# HST – Shikimate O-hydroxycinnamoyltransferase in Arabidopsis thaliana

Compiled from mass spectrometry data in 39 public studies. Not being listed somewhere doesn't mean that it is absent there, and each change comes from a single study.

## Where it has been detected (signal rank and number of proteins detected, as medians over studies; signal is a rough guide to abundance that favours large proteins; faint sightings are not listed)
  root — no. 820 of 6600 (5 studies, 650 to 2000)
  rosette — no. 1600 of 3800 (3 studies, 980 to 2600)
  seedling — no. 1800 of 4700 (15 studies, middle half 1400 to 2100)
  seed — no. 2300 of 7800 (1 study)
  leaf — no. 1700 of 3800 (2 studies, 1500 to 1900)
  shoot — no. 1900 of 4400 (5 studies, 1100 to 2500)
  cultured cells — no. 2000 of 3500 (3 studies, 1100 to 2100)
  whole plant — no. 2300 of 4600 (5 studies, 1900 to 4900)
  cell suspension culture — no. 3100 of 4800 (1 study)

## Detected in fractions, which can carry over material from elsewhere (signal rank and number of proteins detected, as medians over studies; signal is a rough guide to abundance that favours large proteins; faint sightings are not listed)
  hypocotyl, cytosol — no. 300 of 2900 (1 study)
  shoot, thylakoids — no. 750 of 2600 (1 study)
  seed, polysomes — no. 1500 of 5300 (1 study)

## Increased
  phosphate vs phosphate-starved, in Arabidopsis thaliana suspension cell cultures: 1.5× (n=4)
  phosphite vs phosphate-starved, in Arabidopsis thaliana suspension cell cultures: 1.9× (n=4)
  heterozygous uS10c deletion vs wild type, in 3-day-old Arabidopsis thaliana seedlings: 1.7× (n=3)
  nitrogen starvation vs control with nitrogen, in Arabidopsis thaliana Col-0 plants: 3.5× (n=4)
  nitrogen starvation vs control with nitrogen, in atg5 knockout, in Arabidopsis thaliana plants: 3.3× (n=4)
  nitrogen starvation vs control with nitrogen, in atg7 knockout, in Arabidopsis thaliana plants: 4.5× (n=4)
  nitrogen starvation vs control with nitrogen, in atg8 nine-gene mutant, in Arabidopsis thaliana plants: 4.1× (n=4)

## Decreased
  10 mM KNO3 vs 1 mM KNO3, in Col-0 wild type, in roots of 11-day-old Arabidopsis thaliana seedlings: 1.9× (n=4)
  10 mM KNO3 vs 1 mM KNO3, in nlp7 mutant, in roots of 11-day-old Arabidopsis thaliana seedlings: 1.9× (n=4)
  10 mM KNO3 vs 1 mM KNO3, in anac mutant, in roots of 11-day-old Arabidopsis thaliana seedlings: 2.8× (n=3)
  lincomycin vs untreated, in Col-0, in 6-day-old Arabidopsis thaliana Col-0 seedlings: 1.8× (n=3)
  carbon starvation vs control with carbon, in atg7 knockout, in Arabidopsis thaliana plants: 1.8× (n=4)
  carbon starvation vs control with carbon, in atg8 nine-gene mutant, in Arabidopsis thaliana plants: 1.7× (n=4)

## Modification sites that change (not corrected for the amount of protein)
  K217 ubiquitination (K-ε-GG) (Q9FI78): dexamethasone (10 µM, 6 h, VND7 induction) vs mock, in VND7-VP16-GR line, in 10-day-old Arabidopsis thaliana seedlings: 2.2× lower (n=4)
  K239 ubiquitination (K-ε-GG) (Q9FI78): dexamethasone (10 µM, 6 h, VND7 induction) vs mock, in VND7-VP16-GR line, in 10-day-old Arabidopsis thaliana seedlings: 2.7× lower (n=4)